## Tradd, Tumor necrosis factor receptor type 1-associated DEATH domain protein in Mus musculus

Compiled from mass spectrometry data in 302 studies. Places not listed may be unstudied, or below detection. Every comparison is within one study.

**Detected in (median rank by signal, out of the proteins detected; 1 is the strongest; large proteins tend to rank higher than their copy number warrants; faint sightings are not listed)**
- distal colon; #710 of 6000 (1 study)
- ileum; #1000 of 6100 (1 study)
- proximal colon; #1000 of 5900 (1 study)
- E0771 cells; #1000 of 6000 (1 study)
- MutuDC cells; #1400 of 6400 (1 study)
- gonadal white adipocytes; #1600 of 7600 (1 study)
- intestinal epithelial cells; #1700 of 7300 (1 study)
- 3T3-L1 adipocytes; #1100 of 3000 (1 study)
- T cells; #1700 of 7400 (1 study)
- large intestine; #1700 of 7300 (1 study)
- cytotoxic T cells; #1600 of 6600 (5 studies, 1500 to 2000)
- lung adenocarcinoma cells; #1500 of 5500 (1 study)
- pancreas; #1800 of 7000 (3 studies, 610 to 3500)
- colon epithelial cells; #1500 of 4700 (5 studies, 970 to 2700)
- intestinal crypts; #1300 of 3800 (2 studies, 1200 to 1500)
- colon epithelium (Mus musculus with Citrobacter rodentium); #1800 of 6300 (1 study)
- pancreatic epithelial cells; #1700 of 5400 (1 study)
- cancer-associated fibroblasts; #1800 of 5500 (1 study)
- spleen T cells; #1400 of 3300 (1 study)
- lung fibroblasts; #2000 of 7100 (1 study)
- γδT17 cells; #1900 of 6100 (1 study)
- splenic red pulp macrophages; #2000 of 6400 (1 study)
- intestinal organoids; #1700 of 4600 (3 studies, 1600 to 3000)
- colon (Mus musculus with Citrobacter rodentium); #1700 of 4700 (1 study)
- pancreatic cancer organoids; #1800 of 5100 (1 study)
- colon; #1600 of 3700 (10 studies, middle half 1400 to 2100)
- hepatoma cells; #2400 of 8600 (1 study)
- iKras PDAC cells; #1900 of 5100 (1 study)
- jejunum; #2200 of 6700 (2 studies, 1500 to 2900)
- skin fibroblasts; #2000 of 5400 (1 study)
- mammary tumor cells; #1400 of 2700 (1 study)
- bone marrow pro/pre-B cells; #1700 of 4200 (1 study)
- visceral adipose tissue; #2500 of 8700 (1 study)
- peritoneal macrophages; #2300 of 6800 (1 study)
- glomerulus; #2200 of 6300 (3 studies, 2000 to 5200)
- alveolar macrophages; #1800 of 4000 (1 study)
- activated T cells; #1300 of 2300 (1 study)
- T-cell blasts; #1800 of 4100 (1 study)
- cecum; #1800 of 4200 (1 study)
- immortalized bone marrow-derived macrophages; #2100 of 5400 (2 studies, 1700 to 2500)
- liver-recruited macrophages; #1900 of 4600 (1 study)
- CD8+ T cells; #2300 of 6500 (14 studies, middle half 2200 to 2700)
- bone marrow-derived macrophages; #2200 of 5600 (10 studies, middle half 1900 to 2600)
- natural killer cells; #2000 of 4600 (2 studies, 910 to 3100)
- granulosa cells; #1700 of 3200 (1 study)
- macrophages; #2200 of 5500 (2 studies, 2100 to 2400)
- tenocytes; #2400 of 6200 (1 study)
- lung; #2400 of 6500 (12 studies, middle half 2100 to 3000)
- pancreatic cancer cells; #2600 of 7100 (1 study)
- AML cells; #2300 of 5600 (1 study)
- subcutaneous adipose tissue; #2900 of 8700 (1 study)
- C2C12 cells; #2400 of 6100 (2 studies, 2200 to 2500)
- lens fiber cells; #1500 of 2300 (1 study)
- Hoxb8 progenitor cells; #2100 of 4800 (1 study)
- stomach; #2700 of 7700 (3 studies, 2400 to 4500)
- hematopoietic progenitor cells; #2500 of 6600 (1 study)
- C2C12 myotubes; #1900 of 3700 (2 studies, 1400 to 2400)
- Hoxb8-derived neutrophils; #2000 of 3900 (1 study)
- Ba/F3 cells; #2200 of 4900 (3 studies, 1900 to 2800)
- B16-F10 cells; #2700 of 7400 (1 study)
- bEnd.3 cells; #2300 of 5300 (2 studies, 2200 to 2400)
- Hepa 1-6 cells; #2500 of 6100 (2 studies)
- intestine; #2800 of 7600 (3 studies, 2000 to 3000)
- spinal cord macrophages; #2900 of 8400 (1 study)
- mast cells; #2600 of 6600 (1 study)
- liver sinusoidal endothelial cells; #2600 of 6500 (1 study)
- B cells; #2700 of 6800 (2 studies, 2100 to 3200)
- glomeruli; #3200 of 9700 (1 study)
- activated B cells; #2900 of 7800 (2 studies, 2500 to 3300)
- podocytes; #2800 of 7400 (1 study)
- CD4+ T cells; #2700 of 6600 (6 studies, 1900 to 3800)
- NIH-3T3 cells; #2300 of 4900 (5 studies, 2000 to 4200)
- BV-2 cells; #2600 of 6200 (3 studies, 1600 to 4100)
- embryonic fibroblasts; #2600 of 6400 (20 studies, middle half 2300 to 3100)
- CGR8 cells; #2600 of 6000 (1 study)
- spleen B cells; #2600 of 5900 (2 studies, 2100 to 3000)
- pericytes; #2400 of 5000 (1 study)
- activated CD4+ T cells; #2300 of 4600 (2 studies, 2200 to 2400)
- pre-B cells; #1900 of 3000 (2 studies, 1700 to 2000)
- AML12 cells; #2200 of 4100 (3 studies, 1800 to 2500)
- cultured microglia; #2900 of 7000 (1 study)
- blood progenitor cells; #3100 of 8300 (1 study)
- bone marrow; #3000 of 7600 (2 studies, 2900 to 3100)
- small intestine epithelium; #2200 of 4200 (2 studies, 1800 to 2700)
- fibroblasts; #2800 of 6400 (2 studies, 2400 to 3100)
- RAW264.7 cells; #2600 of 5300 (3 studies, 2100 to 2700)
- bone marrow neutrophils; #2300 of 4200 (1 study)
- bone marrow-derived dendritic cells; #2000 of 3200 (1 study)
- marginal zone B cells; #2500 of 4900 (1 study)
- splenic marginal zone B cells; #2500 of 4900 (1 study)
- RAW264.7 cells (Mus musculus with Streptococcus suis); #1900 of 2800 (1 study)
- thymus; #3200 of 7800 (3 studies, 1700 to 3800)
- BMA3.1A7 cells; #2700 of 5500 (1 study)
- calvarial osteoblasts; #2600 of 4800 (1 study)
- small intestine; #2900 of 6000 (2 studies, 2400 to 3300)
- CLU177 cells; #2400 of 4100 (1 study)
- aorta; #2600 of 4800 (1 study)
- spleen; #3000 of 6600 (11 studies, middle half 2100 to 3300)
- naive CD4+ T cells; #2100 of 3100 (1 study)
- skin; #2800 of 5500 (2 studies, 1300 to 4400)
- LLC cells; #2800 of 5500 (1 study)
- epididymal white adipose tissue; #3100 of 6700 (2 studies, 2900 to 3400)
- paw skin; #3200 of 6900 (2 studies, 3000 to 3400)
- preosteoclasts; #2900 of 5600 (1 study)
- gonadal adipose tissue; #3100 of 6400 (1 study)
- kidney tubules; #3100 of 6600 (1 study)
- brown adipose tissue; #3500 of 7900 (1 study)
- IMG microglial cells; #3400 of 7700 (2 studies, 2500 to 4400)
- J774A.1 cells; #3000 of 5900 (1 study)
- MIN6 cells; #3600 of 8300 (1 study)
- preMegE bone marrow progenitors; #2600 of 4200 (1 study)
- preCFU-E bone marrow progenitors; #2700 of 4400 (1 study)
- Th2 cells; #3400 of 7200 (2 studies, 2500 to 4300)
- sperm; #2600 of 4200 (1 study)
- mini-oocytes; #3200 of 6000 (1 study)
- forepaw; #2400 of 3500 (1 study)
- immortalized macrophages; #2900 of 4900 (1 study)
- B16 cells; #3100 of 5600 (1 study)
- mIMCD3 cells; #3100 of 5400 (1 study)
- LM3 cells; #3200 of 5800 (1 study)
- naive CD8+ T cells; #2900 of 4700 (2 studies, 2600 to 3200)
- liver; #3200 of 5800 (41 studies, middle half 2700 to 3600)
- small cell lung cancer cells; #3200 of 5700 (1 study)
- liver endothelial cells; #2700 of 4100 (1 study)
- subcutaneous white adipose tissue; #3300 of 6100 (3 studies, 2800 to 3700)
- sciatic nerve; #3600 of 7100 (2 studies, 2700 to 4500)
- bone marrow monocytes; #2800 of 4100 (1 study)
- Pfa1 cells; #2800 of 4100 (1 study)
- ML-1 cells; #3600 of 7000 (1 study)
- microglia; #3500 of 6300 (5 studies, 3400 to 4500)
- bone marrow inflammatory monocytes; #3600 of 6700 (1 study)
- blood myeloid cells; #3400 of 6000 (1 study)
- kidney glomerulus; #4100 of 8800 (1 study)
- N9 microglia; #3600 of 6300 (1 study)
- forearm bone; #3600 of 6400 (1 study)
- pancreatic islets; #4100 of 8400 (3 studies, 3300 to 5300)
- peritoneal exudate cells; #3100 of 4700 (1 study)
- diaphragm; #3600 of 6100 (1 study)
- lymph node T cells; #3800 of 7000 (1 study)
- primary myoblasts; #3600 of 6000 (1 study)
- kidney; #3800 of 6600 (8 studies, middle half 2800 to 4500)
- embryonic stem cells; #3700 of 6100 (9 studies, middle half 2600 to 4200)
- MEF cells; #3400 of 5100 (1 study)
- brain endothelial cells; #3500 of 5500 (1 study)
- femur; #3800 of 6200 (1 study)
- hepatocytes; #4200 of 7700 (2 studies, 3900 to 4500)
- testis; #4400 of 8400 (3 studies, 4300 to 5500)
- activated splenocytes; #3400 of 5000 (1 study)
- muscle stem cells; #4000 of 6900 (1 study)
- neural progenitor cells; #3800 of 6300 (1 study)
- hippocampus; #3900 of 6300 (2 studies, 3400 to 4400)
- ovary; #4500 of 7900 (1 study)
- pelvis; #4000 of 6100 (1 study)
- forebrain; #4700 of 7600 (1 study)
- cortical astrocytes; #4400 of 6500 (1 study)
- neuroblastoma tumor; #5000 of 8200 (2 studies, 4300 to 5800)
- Neuro-2a cells; #4900 of 7200 (2 studies, 4700 to 5100)

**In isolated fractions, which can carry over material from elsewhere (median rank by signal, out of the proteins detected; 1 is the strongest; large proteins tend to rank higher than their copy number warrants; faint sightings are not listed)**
- bone marrow, cytoplasm; #1700 of 8000 (1 study)
- C2C12 cells, cytoplasm; #1800 of 6900 (1 study)

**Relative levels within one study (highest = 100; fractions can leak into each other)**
- BV-2 cells 100, cultured microglia 33, microglia 18
- large intestine 100, liver 75, lung 74, stomach 60, down to brain 14
- paw skin 100, sciatic nerve 46, dorsal spinal cord 36, dorsal root ganglion 27

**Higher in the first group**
- day 3 vs day 0 of reprogramming, CYLD-deficient [mouse embryonic fibroblasts and early iPSC colonies during reprogramming with Yamanaka factors]: 2.8x (n=3)
- 96 h vs 0 h [mouse embryonic stem cell-derived gastruloids]: quantified only in 96 h (n=3)
- 120 h vs 0 h [mouse embryonic stem cell-derived gastruloids]: quantified only in 120 h (n=3)
- differentiated enterocyte-like state (Wnt inhibition with IWP-2) vs crypt-like state (Wnt stimulation with CHIR99021) [mini-gut organoids grown from mouse Lgr5+ intestinal stem cells in Matrigel]: 1.7x (n=3)
- differentiated (Wnt inhibition, IWP-2) vs crypt-like (Wnt stimulation, CHIR99021) [mini-gut organoids grown in Matrigel from mouse Lgr5+ intestinal stem cells]: 1.9x (n=3)
- ethanol vs untreated, in wild-type cells [mouse kidney medullary (KM) cells]: quantified only in WT EtOH (n=3)
- ethanol vs untreated, in Bbs4 knockout cells [mouse kidney medullary (KM) cells]: 3.3x (n=3)
- hepatocyte-specific Atg7 knockout vs control [cytoplasmic fraction of livers from 3-month-old C57BL/6 mice]: 2x
- Neisseria OMVs (50 µg/mL, 24 h) vs PBS [mouse macrophages in culture]: 1.5x (n=3)
- tirapazamine-resistant subline (kept in 5 µM tirapazamine) vs parental line [mouse MH22a hepatoma cells]: 1.4x (n=3)
- 8F mini-oocytes (day 21) vs in vivo fully grown oocytes [oocyte-like cells (mini-oocytes) induced in culture from mouse embryonic stem cells vs fully grown oocytes collected from ovaries of mice]: 2x (n=3)
- Ube2h conditional knockout (Vav1-Cre) vs wild type [sorted blood reticulocytes of mice]: 1.6x (n=3)
- Maea conditional knockout (Vav1-Cre) vs wild type [sorted blood reticulocytes of mice]: 1.7x (n=2)
- activated (CD11a-positive) vs control (CD11a-negative) CD4+ T cells, in wild-type mice [flow-sorted splenic CD4+ T cells from Plasmodium chabaudi-infected mice at day 6 of infection]: 1.9x (n=3)
- activated (CD11a-positive) vs control (CD11a-negative) CD4+ T cells, in P2rx7 knockout mice [flow-sorted splenic CD4+ T cells from Plasmodium chabaudi-infected mice at day 6 of infection]: 1.8x (n=3)

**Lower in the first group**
- CD3/CD28 activation for 24 h vs non-stimulated, empty vector [primary CD4+ T cells from mice transduced with an empty vector]: 1.6x (n=4)
- wild-type C. rodentium-attached cells (6 dpi) vs uninfected [EpCAM+ colonic epithelial cells sorted from distal colon of C57BL/6 mice]: 2.3x (n=3)
- CRM12 C. rodentium-attached cells (6 dpi) vs uninfected [EpCAM+ colonic epithelial cells sorted from distal colon of C57BL/6 mice]: 2.3x (n=3)
- C. rodentium-attached vs non-attached cells, CRM12 infection at 6 dpi [EpCAM+ colonic epithelial cells sorted from distal colon of C57BL/6 mice]: 1.7x (n=3)
- ZNG1 mutant vs wild type, both with Beng50 [cultured mouse cells with mutant ZNG1 vs cultured mouse cells with wild-type ZNG1]: 1.6x (n=4)
- 72 h of epiblast-like cell induction vs untreated [mouse embryonic stem cells (E14TG2a) differentiated towards epiblast-like cells]: 3x (n=4)
- serum/LIF steady state vs 2iL ground state [mouse E14Tg2a embryonic stem cells]: 7x (n=3)
- epiblast-like stem cells (72 h) vs 2iL ground state [mouse E14Tg2a embryonic stem cells]: 5.9x (n=3)
- 2iL to serum/LIF for 3 days vs 2iL [mouse E14Tg2a embryonic stem cells]: 4.7x (n=3)
- 2iL to serum/LIF for 7 days vs 2iL [mouse E14Tg2a embryonic stem cells]: 5.5x (n=3)
- LPS (6 h) vs untreated [immortalized mouse macrophages (wild type)]: 3.1x (n=3)
- LPS (24 h) vs untreated, in MARCKS knockout cells [immortalized mouse macrophages with CRISPR MARCKS knockout]: 2.1x (n=3)
- p62 T352A knock-in vs p62 wild type, both with hepatocyte Atg7 knockout [cytoplasmic fraction of livers from 3-month-old C57BL/6 mice]: 2x
- osmotic stress (sucrose 450 mosm/L, 24 h) vs control medium, both mock transfected [mouse embryonic fibroblast (MEF) cells]: 4x (n=5)

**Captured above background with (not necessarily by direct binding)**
- HA-IKZF1 wild-type pull-down vs control cells pull-down [anti-HA pull-downs from mouse B3 pre-B cells]: quantified only in IKZF1 wild type (n=3)

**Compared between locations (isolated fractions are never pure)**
- MoVes vs large EVs [extracellular vesicles from mouse 4T1 breast cancer cells]: 4.4x lower (n=3)
- kidney vs liver, ZT10 [Mus musculus nuclear extract]: 2x lower (n=3)
- TIS vs parental cell lysate [Mus musculus T-cell blasts]: 2.7x lower (n=3)
- exosomes vs parental cell lysate [Mus musculus T-cell blasts]: 4.2x lower (n=3)

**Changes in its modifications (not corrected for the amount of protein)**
- S186 phosphorylation (Q3U0V2): ruxolitinib and EPO vs EPO alone, wild-type JAK2 [mouse Ba/F3 pro-B cells expressing JAK2]: 1.7x lower (n=4)